SCO5110 Lipoprotein, Streptomyces coelicolor

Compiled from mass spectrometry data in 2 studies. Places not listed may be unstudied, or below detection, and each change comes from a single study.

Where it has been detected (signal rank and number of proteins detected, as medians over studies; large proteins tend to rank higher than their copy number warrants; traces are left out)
cultured cells [rank 780 of 1800 (2 studies, 670 to 880)]

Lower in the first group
Streptomyces coelicolor colonies grown on SFM agar; strain 2H1I vs wild type: 2.5x (n=3)
Streptomyces coelicolor colonies grown on SFM agar; strain 9H1A vs wild type: 1.8x (n=3)